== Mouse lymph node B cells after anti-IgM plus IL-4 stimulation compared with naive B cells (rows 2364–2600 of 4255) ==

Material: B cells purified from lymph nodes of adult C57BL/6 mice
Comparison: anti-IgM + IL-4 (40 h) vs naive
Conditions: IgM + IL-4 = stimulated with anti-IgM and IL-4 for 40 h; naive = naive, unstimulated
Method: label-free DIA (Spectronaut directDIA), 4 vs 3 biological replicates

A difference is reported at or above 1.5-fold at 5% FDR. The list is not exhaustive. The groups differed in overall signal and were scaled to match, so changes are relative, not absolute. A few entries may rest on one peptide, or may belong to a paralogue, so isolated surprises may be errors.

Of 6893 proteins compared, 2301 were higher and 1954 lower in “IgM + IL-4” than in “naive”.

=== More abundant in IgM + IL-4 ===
Mtdh Protein LYRIC [Q80WJ7] | 2.5-fold, 4/4 agree
Mbd3 Methyl-CpG-binding domain protein 3 [Q9Z2D8] | 2.5-fold, 4/4 agree
S100a10 Protein S100-A10 [P08207] | 2.5-fold, 4/4 agree
Timm13 Mitochondrial import inner membrane translocase subunit Tim13 [P62075] | 2.5-fold, 4/4 agree
Mrps18b Small ribosomal subunit protein mS40 [Q99N84] | 2.4-fold, 4/4 agree
Wdr36 Q3WD repeat domain 36 [Q3TAQ9] | 2.4-fold, 4/4 agree
Mrpl13 Large ribosomal subunit protein uL13m [Q9D1P0] | 2.4-fold, 4/4 agree
Pdk3 [Pyruvate dehydrogenase (acetyl-transferring)] kinase isozyme 3, mitochondrial [Q922H2] | 2.4-fold, 4/4 agree
Klhl9 Kelch-like protein 9 [Q6ZPT1] | 2.4-fold, 4/4 agree
Rpl3 Large ribosomal subunit protein uL3 [P27659] | 2.4-fold, 4/4 agree
Entpd1 Ectonucleoside triphosphate diphosphohydrolase 1 [P55772] | 2.4-fold, 4/4 agree
Lars1 Leucine--tRNA ligase, cytoplasmic [Q8BMJ2] | 2.4-fold, 4/4 agree
Rpl23 Large ribosomal subunit protein uL14 [P62830] | 2.4-fold, 4/4 agree
Prdm15 PR domain zinc finger protein 15 [E9Q8T2] | 2.4-fold, 4/4 agree
Mrpl19 Large ribosomal subunit protein bL19m [Q9D338] | 2.4-fold, 4/4 agree
Ddx49 Probable ATP-dependent RNA helicase DDX49 [Q4FZF3] | 2.4-fold, 4/4 agree
Rps9 Small ribosomal subunit protein uS4 [Q6ZWN5] | 2.4-fold, 4/4 agree
Dhx37 Q6DEAH (Asp-Glu-Ala-His) box polypeptide 37 [Q6NZL1] | 2.4-fold, 4/4 agree
Carm1 Histone-arginine methyltransferase CARM1 [Q9WVG6] | 2.4-fold, 4/4 agree
Aph1a Gamma-secretase subunit APH-1A [Q8BVF7] | 2.4-fold, 4/4 agree
Mrpl24 Large ribosomal subunit protein uL24m [Q9CQ06] | 2.4-fold, 4/4 agree
Znf787 Zinc finger protein 787 [Q8BIF9] | 2.4-fold, 4/4 agree
Rrp12 RRP12-like protein [Q6P5B0] | 2.4-fold, 4/4 agree
Eif3i Eukaryotic translation initiation factor 3 subunit I [Q9QZD9] | 2.4-fold, 4/4 agree
Nubp1 Cytosolic Fe-S cluster assembly factor NUBP1 [Q9R060] | 2.4-fold, 4/4 agree
Mphosph10 U3 small nucleolar ribonucleoprotein protein MPP10 [Q810V0] | 2.4-fold, 4/4 agree
Mybbp1a Myb-binding protein 1A [Q7TPV4] | 2.4-fold, 4/4 agree
Ehmt2 Histone-lysine N-methyltransferase EHMT2 [Q9Z148] | 2.4-fold, 4/4 agree
Rpl21 Large ribosomal subunit protein eL21 [O09167] | 2.4-fold, 4/4 agree
Ube2o (E3-independent) E2 ubiquitin-conjugating enzyme UBE2O [Q6ZPJ3] | 2.4-fold, 4/4 agree
Tbl3 Transducin beta-like protein 3 [Q8C4J7] | 2.4-fold, 4/4 agree
Smcr8 Guanine nucleotide exchange protein SMCR8 [Q3UMB5] | 2.4-fold, 4/4 agree
Mrfap1 MORF4 family-associated protein 1 [Q9CQL7] | 2.4-fold, 4/4 agree
Clip2 CAP-Gly domain-containing linker protein 2 [Q9Z0H8] | 2.4-fold, 4/4 agree
Gid8 Glucose-induced degradation protein 8 homolog [Q9D7M1] | 2.4-fold, 4/4 agree
Rps20 Small ribosomal subunit protein uS10 [P60867] | 2.4-fold, 4/4 agree
Ell RNA polymerase II elongation factor ELL [O08856] | 2.4-fold, 4/4 agree
Casc3 Protein CASC3 [Q8K3W3] | 2.4-fold, 4/4 agree
Cdk7 Cyclin-dependent kinase 7 [Q03147] | 2.4-fold, 4/4 agree
Mrpl23 Large ribosomal subunit protein uL23m [O35972] | 2.4-fold, 4/4 agree
Wdsub1 WD repeat, SAM and U-box domain-containing protein 1 [Q9D0I6] | 2.4-fold, 4/4 agree
Bid BH3-interacting domain death agonist [P70444] | 2.4-fold, 4/4 agree
Btf3 Transcription factor BTF3 [Q64152] | 2.4-fold, 4/4 agree
Dync1li2 Cytoplasmic dynein 1 light intermediate chain 2 [Q6PDL0] | 2.4-fold, 4/4 agree
Polr1g DNA-directed RNA polymerase I subunit RPA34 [Q76KJ5] | 2.4-fold, 4/4 agree
Msh6 DNA mismatch repair protein Msh6 [P54276] | 2.4-fold, 4/4 agree
Ciapin1 Anamorsin [Q8WTY4] | 2.4-fold, 4/4 agree
Rbms1 RNA-binding motif, single-stranded-interacting protein 1 [Q91W59] | 2.4-fold, 4/4 agree
Ube2r2 Ubiquitin-conjugating enzyme E2 R2 [Q6ZWZ2] | 2.4-fold, 4/4 agree
Mrps26 Small ribosomal subunit protein mS26 [Q80ZS3] | 2.4-fold, 4/4 agree
Gm12250 Interferon-gamma-inducible GTPase 10 [Q0GUM3] | 2.4-fold, 4/4 agree
Kdm4a Lysine-specific demethylase 4A [Q8BW72] | 2.4-fold, 4/4 agree
Mtmr4 Phosphatidylinositol-3,5-bisphosphate 3-phosphatase MTMR4 [Q91XS1] | 2.4-fold, 4/4 agree
Kdm2b Lysine-specific demethylase 2B [Q6P1G2] | 2.4-fold, 4/4 agree
Eif3f Eukaryotic translation initiation factor 3 subunit F [Q9DCH4] | 2.4-fold, 4/4 agree
Ube2k Ubiquitin-conjugating enzyme E2 K [P61087] | 2.4-fold, 4/4 agree
Heatr1 G3X9HEAT repeat-containing protein 1 [G3X9B1] | 2.4-fold, 4/4 agree
Nopchap1 NOP protein chaperone 1 [Q9CX66] | 2.3-fold, 4/4 agree
Dnajc1 DnaJ homolog subfamily C member 1 [Q61712] | 2.3-fold, 4/4 agree
Slc2a1 Solute carrier family 2, facilitated glucose transporter member 1 [P17809] | 2.3-fold, 4/4 agree
Nub1 NEDD8 ultimate buster 1 [P54729] | 2.3-fold, 4/4 agree
Hsp90b1 Endoplasmin [P08113] | 2.3-fold, 4/4 agree
Rps27a Ubiquitin-ribosomal protein eS31 fusion protein [P62983] | 2.3-fold, 4/4 agree
Rbms3 RNA-binding motif, single-stranded-interacting protein 3 [Q8BWL5] | 2.3-fold, 4/4 agree
Gmps GMP synthase [glutamine-hydrolyzing] [Q3THK7] | 2.3-fold, 4/4 agree
Rangap1 Ran GTPase-activating protein 1 [P46061] | 2.3-fold, 4/4 agree
Rmi1 RecQ-mediated genome instability protein 1 [Q9D4G9] | 2.3-fold, 4/4 agree
Mrps7 Small ribosomal subunit protein uS7m [Q80X85] | 2.3-fold, 4/4 agree
Vamp8 Vesicle-associated membrane protein 8 [O70404] | 2.3-fold, 4/4 agree
Fam177a1 Protein FAM177A1 [Q8BR63] | 2.3-fold, 4/4 agree
Mthfd1 C-1-tetrahydrofolate synthase, cytoplasmic [Q922D8] | 2.3-fold, 4/4 agree
Polr1d DNA-directed RNA polymerases I and III subunit RPAC2 [P97304] | 2.3-fold, 4/4 agree
Gon4l GON-4-like protein [Q9DB00] | 2.3-fold, 4/4 agree
Rplp2 Large ribosomal subunit protein P2 [P99027] | 2.3-fold, 4/4 agree
Ino80d INO80 complex subunit D [Q66JY2] | 2.3-fold, 4/4 agree
Mettl13 eEF1A lysine and N-terminal methyltransferase [Q91YR5] | 2.3-fold, 4/4 agree
Nup85 Nuclear pore complex protein Nup85 [Q8R480] | 2.3-fold, 4/4 agree
Exoc6b Exocyst complex component 6B [A6H5Z3] | 2.3-fold, 4/4 agree
Rps16 Small ribosomal subunit protein uS9 [P14131] | 2.3-fold, 4/4 agree
Sra1 Steroid receptor RNA activator 1 [Q80VJ2] | 2.3-fold, 4/4 agree
Mix23 Protein MIX23 [Q8R3Q6] | 2.3-fold, 4/4 agree
Arnt Aryl hydrocarbon receptor nuclear translocator [P53762] | 2.3-fold, 4/4 agree
Polr3a B2DNA-directed RNA polymerase subunit [B2RXC6] | 2.3-fold, 4/4 agree
Haus4 HAUS augmin-like complex subunit 4 [Q8BFT2] | 2.3-fold, 4/4 agree
Sec61b Protein transport protein Sec61 subunit beta [Q9CQS8] | 2.3-fold, 4/4 agree
Ckap5 Cytoskeleton-associated protein 5 [A2AGT5] | 2.3-fold, 4/4 agree
Metap2 Methionine aminopeptidase 2 [O08663] | 2.3-fold, 4/4 agree
Rps29 Small ribosomal subunit protein uS14 [P62274] | 2.3-fold, 4/4 agree
Erg28 Ergosterol biosynthetic protein 28 homolog [Q9ERY9] | 2.3-fold, 4/4 agree
Ttc39b Tetratricopeptide repeat protein 39B [Q8BYY4] | 2.3-fold, 4/4 agree
Rpl6 Large ribosomal subunit protein eL6 [P47911] | 2.3-fold, 4/4 agree
Rpl35a Large ribosomal subunit protein eL33 [O55142] | 2.3-fold, 4/4 agree
Pals2 Protein PALS2 [Q9JLB0] | 2.3-fold, 4/4 agree
Dip2b Disco-interacting protein 2 homolog B [Q3UH60] | 2.3-fold, 4/4 agree
Spout1 28S rRNA (uridine-N(3))-methyltransferase [Q3UHX9] | 2.3-fold, 4/4 agree
Nop53 Ribosome biogenesis protein NOP53 [Q8BK35] | 2.3-fold, 4/4 agree
Atxn2l Ataxin-2-like protein [Q7TQH0] | 2.3-fold, 4/4 agree
Dpagt1 UDP-N-acetylglucosamine--dolichyl-phosphate N-acetylglucosaminephosphotransferase [P42867] | 2.3-fold, 4/4 agree
Psen1 Presenilin-1 [P49769] | 2.3-fold, 4/4 agree
Anapc11 Anaphase-promoting complex subunit 11 [Q9CPX9] | 2.3-fold, 4/4 agree
Pitrm1 Presequence protease, mitochondrial [Q8K411] | 2.3-fold, 4/4 agree
Ireb2 Iron-responsive element-binding protein 2 [Q811J3] | 2.3-fold, 4/4 agree
Trmt112 Multifunctional methyltransferase subunit TRM112-like protein [Q9DCG9] | 2.3-fold, 4/4 agree
Tmem9b Transmembrane protein 9B [Q9JJR8] | 2.3-fold, 4/4 agree
Phax Phosphorylated adapter RNA export protein [Q9JJT9] | 2.3-fold, 4/4 agree
Tm9sf1 Transmembrane 9 superfamily member 1 [Q9DBU0] | 2.3-fold, 4/4 agree
Leprotl1 Leptin receptor overlapping transcript-like 1 [Q9CQ74] | 2.3-fold, 4/4 agree
Utp14a U3 small nucleolar RNA-associated protein 14 homolog A [Q640M1] | 2.3-fold, 4/4 agree
Ranbp1 Ran-specific GTPase-activating protein [P34022] | 2.3-fold, 4/4 agree
Med30 Mediator of RNA polymerase II transcription subunit 30 [Q9CQI9] | 2.3-fold, 4/4 agree
Pdia6 Protein disulfide-isomerase A6 [Q922R8] | 2.3-fold, 4/4 agree
Traf7 E3 ubiquitin-protein ligase TRAF7 [Q922B6] | 2.3-fold, 4/4 agree
Mkrn2 E3 ubiquitin-protein ligase makorin-2 [Q9ERV1] | 2.3-fold, 4/4 agree
Rps8 Small ribosomal subunit protein eS8 [P62242] | 2.3-fold, 4/4 agree
Ppp4r3b Serine/threonine-protein phosphatase 4 regulatory subunit 3B [Q922R5] | 2.3-fold, 4/4 agree
Fkbp8 Peptidyl-prolyl cis-trans isomerase FKBP8 [O35465] | 2.3-fold, 4/4 agree
Prrc2c Protein PRRC2C [Q3TLH4] | 2.3-fold, 4/4 agree
Chd1 Chromodomain-helicase-DNA-binding protein 1 [P40201] | 2.3-fold, 4/4 agree

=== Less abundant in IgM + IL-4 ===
Acot13 Acyl-coenzyme A thioesterase 13 [Q9CQR4] | 2.4-fold, 4/4 agree
Gpx4 Phospholipid hydroperoxide glutathione peroxidase GPX4 [O70325] | 2.4-fold, 4/4 agree
Dek Protein DEK [Q7TNV0] | 2.4-fold, 4/4 agree
Pcmt1 Protein-L-isoaspartate(D-aspartate) O-methyltransferase [P23506] | 2.4-fold, 4/4 agree
Lgals1 Galectin-1 [P16045] | 2.4-fold, 4/4 agree
Prkx cAMP-dependent protein kinase catalytic subunit PRKX [Q922R0] | 2.4-fold, 4/4 agree
Ist1 IST1 homolog [Q9CX00] | 2.4-fold, 4/4 agree
Glo1 Lactoylglutathione lyase [Q9CPU0] | 2.4-fold, 4/4 agree
Osgep tRNA N6-adenosine threonylcarbamoyltransferase [Q8BWU5] | 2.4-fold, 4/4 agree
Agpat4 1-acyl-sn-glycerol-3-phosphate acyltransferase delta [Q8K4X7] | 2.4-fold, 4/4 agree
Cfl2 Cofilin-2 [P45591] | 2.4-fold, 4/4 agree
Elmo1 Engulfment and cell motility protein 1 [Q8BPU7] | 2.4-fold, 4/4 agree
Dnajb4 DnaJ homolog subfamily B member 4 [Q9D832] | 2.4-fold, 4/4 agree
Tut7 Terminal uridylyltransferase 7 [Q5BLK4] | 2.4-fold, 4/4 agree
Taf4 E9TATA-box binding protein associated factor 4 [E9QAP7] | 2.4-fold, 4/4 agree
Frmd8 FERM domain-containing protein 8 [Q3UFK8] | 2.4-fold, 4/4 agree
Tspan14 Tetraspanin-14 [Q8QZY6] | 2.4-fold, 4/4 agree
Map3k5 Mitogen-activated protein kinase kinase kinase 5 [O35099] | 2.4-fold, 4/4 agree
Akap8l A-kinase anchor protein 8-like [Q9R0L7] | 2.4-fold, 4/4 agree
Sin3b Paired amphipathic helix protein Sin3b [Q62141] | 2.4-fold, 4/4 agree
Iqgap1 Ras GTPase-activating-like protein IQGAP1 [Q9JKF1] | 2.4-fold, 4/4 agree
Cmtr1 Cap-specific mRNA (nucleoside-2'-O-)-methyltransferase 1 [Q9DBC3] | 2.4-fold, 4/4 agree
Eci2 Enoyl-CoA delta isomerase 2 [Q9WUR2] | 2.4-fold, 4/4 agree
Cdk19 Cyclin-dependent kinase 19 [Q8BWD8] | 2.4-fold, 4/4 agree
Plcl2 Inactive phospholipase C-like protein 2 [Q8K394] | 2.4-fold, 4/4 agree
Stx16 Syntaxin-16 [Q8BVI5] | 2.4-fold, 4/4 agree
Dpm1 Dolichol-phosphate mannosyltransferase subunit 1 [O70152] | 2.4-fold, 4/4 agree
Ap5b1 AP-5 complex subunit beta-1 [Q3TAP4] | 2.4-fold, 4/4 agree
Irf2 Interferon regulatory factor 2 [P23906] | 2.4-fold, 4/4 agree
Crot Peroxisomal carnitine O-octanoyltransferase [Q9DC50] | 2.4-fold, 4/4 agree
Iqgap2 Ras GTPase-activating-like protein IQGAP2 [Q3UQ44] | 2.4-fold, 4/4 agree
Unc13d Protein unc-13 homolog D [B2RUP2] | 2.4-fold, 4/4 agree
Psmb9 Proteasome subunit beta type-9 [P28076] | 2.4-fold, 4/4 agree
Plpbp Pyridoxal phosphate homeostasis protein [Q9Z2Y8] | 2.3-fold, 4/4 agree
Capza1 F-actin-capping protein subunit alpha-1 [P47753] | 2.3-fold, 4/4 agree
Morc3 MORC family CW-type zinc finger protein 3 [F7BJB9] | 2.3-fold, 4/4 agree
Zfyve27 Protrudin [Q3TXX3] | 2.3-fold, 2/2 agree
Pnpla7 Patatin-like phospholipase domain-containing protein 7 [A2AJ88] | 2.3-fold, 4/4 agree
P01662 Ig kappa chain V-III region ABPC 22/PC 9245 | 2.3-fold, 3/3 agree
Clic1 Chloride intracellular channel protein 1 [Q9Z1Q5] | 2.3-fold, 4/4 agree
Snx29 Sorting nexin-29 [Q9D3S3] | 2.3-fold, 4/4 agree
Entpd5 Ectonucleoside triphosphate diphosphohydrolase 5 [Q9WUZ9] | 2.3-fold, 4/4 agree
Stk24 Serine/threonine-protein kinase 24 [Q99KH8] | 2.3-fold, 4/4 agree
Sephs1 Selenide, water dikinase 1 [Q8BH69] | 2.3-fold, 4/4 agree
Fahd2a Oxaloacetate tautomerase Fahd2a, mitochondrial [Q3TC72] | 2.3-fold, 4/4 agree
Thtpa Thiamine-triphosphatase [Q8JZL3] | 2.3-fold, 3/3 agree
Asrgl1 Isoaspartyl peptidase/L-asparaginase [Q8C0M9] | 2.3-fold, 4/4 agree
Pithd1 PITH domain-containing protein 1 [Q8BWR2] | 2.3-fold, 4/4 agree
Fermt3 Fermitin family homolog 3 [Q8K1B8] | 2.3-fold, 4/4 agree
Igkv3-7 A0A075B5Immunoglobulin kappa variable 3-7 [A0A075B5N9] | 2.3-fold, 4/4 agree
Mob1b MOB kinase activator 1B [Q8BPB0] | 2.3-fold, 4/4 agree
Rabep2 Rab GTPase-binding effector protein 2 [Q91WG2] | 2.3-fold, 4/4 agree
Rad23a UV excision repair protein RAD23 homolog A [P54726] | 2.3-fold, 4/4 agree
Psmd5 26S proteasome non-ATPase regulatory subunit 5 [Q8BJY1] | 2.3-fold, 4/4 agree
Phaf1 Phagosome assembly factor 1 [Q922R1] | 2.3-fold, 4/4 agree
Mical1 [F-actin]-monooxygenase MICAL1 [Q8VDP3] | 2.3-fold, 4/4 agree
Tra2b Transformer-2 protein homolog beta [P62996] | 2.3-fold, 4/4 agree
Adprs ADP-ribosylhydrolase ARH3 [Q8CG72] | 2.3-fold, 4/4 agree
P01750 Ig heavy chain V region 102 | 2.3-fold, 4/4 agree
Naxe NAD(P)H-hydrate epimerase [Q8K4Z3] | 2.3-fold, 4/4 agree
Mfn2 Mitofusin-2 [Q80U63] | 2.3-fold, 4/4 agree
Cap1 Adenylyl cyclase-associated protein 1 [P40124] | 2.3-fold, 4/4 agree
Pax2 Paired box protein Pax-2 [P32114] | 2.3-fold, 4/4 agree
Rubcnl Protein associated with UVRAG as autophagy enhancer [Q3TD16] | 2.3-fold, 4/4 agree
Snx5 Sorting nexin-5 [Q9D8U8] | 2.3-fold, 4/4 agree
Pnp Purine nucleoside phosphorylase [P23492] | 2.3-fold, 4/4 agree
Tprg1l Tumor protein p63-regulated gene 1-like protein [Q9DBS2] | 2.3-fold, 4/4 agree
Man2a1 Alpha-mannosidase 2 [P27046] | 2.3-fold, 4/4 agree
Arl8b ADP-ribosylation factor-like protein 8B [Q9CQW2] | 2.3-fold, 4/4 agree
Echs1 Enoyl-CoA hydratase, mitochondrial [Q8BH95] | 2.3-fold, 4/4 agree
Mboat7 Membrane-bound acylglycerophosphatidylinositol O-acyltransferase MBOAT7 [Q8CHK3] | 2.3-fold, 4/4 agree
Prpsap2 Phosphoribosyl pyrophosphate synthase-associated protein 2 [Q8R574] | 2.3-fold, 4/4 agree
Dpy30 Protein dpy-30 homolog [Q99LT0] | 2.3-fold, 4/4 agree
Ripk2 Receptor-interacting serine/threonine-protein kinase 2 [P58801] | 2.3-fold, 4/4 agree
Hnrnph3 D3Heterogeneous nuclear ribonucleoprotein H3 [D3YWT1] | 2.3-fold, 4/4 agree
Cdkn2aip CDKN2A-interacting protein [Q8BI72] | 2.3-fold, 4/4 agree
Tor1aip1 Torsin-1A-interacting protein 1 [Q921T2] | 2.3-fold, 4/4 agree
Ccdc82 Coiled-coil domain-containing protein 82 [Q6PG04] | 2.3-fold, 4/4 agree
Ears2 Nondiscriminating glutamyl-tRNA synthetase EARS2, mitochondrial [Q9CXJ1] | 2.3-fold, 4/4 agree
Cwf19l1 CWF19-like protein 1 [Q8CI33] | 2.3-fold, 4/4 agree
P01636 Ig kappa chain V-V region MOPC 149 | 2.3-fold, 4/4 agree
Myo1c Unconventional myosin-Ic [Q9WTI7] | 2.2-fold, 4/4 agree
Ppa2 Inorganic pyrophosphatase 2, mitochondrial [Q91VM9] | 2.2-fold, 4/4 agree
Stk38 Serine/threonine-protein kinase 38 [Q91VJ4] | 2.2-fold, 4/4 agree
Bcas2 Pre-mRNA-splicing factor SPF27 [Q9D287] | 2.2-fold, 4/4 agree
Fyttd1 UAP56-interacting factor [Q91Z49] | 2.2-fold, 4/4 agree
Cnp 2',3'-cyclic-nucleotide 3'-phosphodiesterase [P16330] | 2.2-fold, 4/4 agree
Hadha Trifunctional enzyme subunit alpha, mitochondrial [Q8BMS1] | 2.2-fold, 4/4 agree
Rnf170 E3 ubiquitin-protein ligase RNF170 [Q8CBG9] | 2.2-fold, 4/4 agree
Wdr24 GATOR2 complex protein WDR24 [Q8CFJ9] | 2.2-fold, 4/4 agree
Map2k5 Dual specificity mitogen-activated protein kinase kinase 5 [Q9WVS7] | 2.2-fold, 4/4 agree
Tmem109 Voltage-gated monoatomic cation channel TMEM109 [Q3UBX0] | 2.2-fold, 4/4 agree
Lancl1 Glutathione S-transferase LANCL1 [O89112] | 2.2-fold, 4/4 agree
Csgalnact2 Chondroitin sulfate N-acetylgalactosaminyltransferase 2 [Q8C1F4] | 2.2-fold, 3/3 agree
Rmdn1 Regulator of microtubule dynamics protein 1 [Q9DCV4] | 2.2-fold, 4/4 agree
Scai Protein SCAI [Q8C8N2] | 2.2-fold, 4/4 agree
Arpc4 Actin-related protein 2/3 complex subunit 4 [P59999] | 2.2-fold, 4/4 agree
Capn1 Calpain-1 catalytic subunit [O35350] | 2.2-fold, 4/4 agree
Tcea1 Transcription elongation factor A protein 1 [P10711] | 2.2-fold, 4/4 agree
Dhdh Trans-1,2-dihydrobenzene-1,2-diol dehydrogenase [Q9DBB8] | 2.2-fold, 4/4 agree
Praf2 PRA1 family protein 2 [Q9JIG8] | 2.2-fold, 4/4 agree
Galk2 N-acetylgalactosamine kinase [Q68FH4] | 2.2-fold, 4/4 agree
Mtnd1 NADH-ubiquinone oxidoreductase chain 1 [P03888] | 2.2-fold, 4/4 agree
Znf865 Zinc finger protein 865 [Q3U3I9] | 2.2-fold, 4/4 agree
Acp6 Lysophosphatidic acid phosphatase type 6 [Q8BP40] | 2.2-fold, 4/4 agree
Ap5m1 AP-5 complex subunit mu-1 [Q8BJ63] | 2.2-fold, 4/4 agree
Hivep2 Transcription factor HIVEP2 [Q3UHF7] | 2.2-fold, 3/3 agree
Tada2b D3Z4Transcriptional adapter [D3Z4Z0] | 2.2-fold, 4/4 agree
Cyfip2 Cytoplasmic FMR1-interacting protein 2 [Q5SQX6] | 2.2-fold, 4/4 agree
Cd19 B-lymphocyte antigen CD19 [P25918] | 2.2-fold, 4/4 agree
Arhgap17 Rho GTPase-activating protein 17 [Q3UIA2] | 2.2-fold, 4/4 agree
Ankrd54 Ankyrin repeat domain-containing protein 54 [Q91WK7] | 2.2-fold, 4/4 agree
Nemp1 Nuclear envelope integral membrane protein 1 [Q6ZQE4] | 2.2-fold, 4/4 agree
Casp9 Caspase-9 [Q8C3Q9] | 2.2-fold, 4/4 agree
Crkl Crk-like protein [P47941] | 2.2-fold, 4/4 agree
Tsc22d4 TSC22 domain family protein 4 [Q9EQN3] | 2.2-fold, 4/4 agree
Slc38a7 Sodium-coupled neutral amino acid transporter 7 [Q8BWH0] | 2.2-fold, 4/4 agree
Gtf2a1 Transcription initiation factor IIA subunit 1 [Q99PM3] | 2.2-fold, 4/4 agree
Osbpl7 A2Oxysterol-binding protein [A2A716] | 2.2-fold, 4/4 agree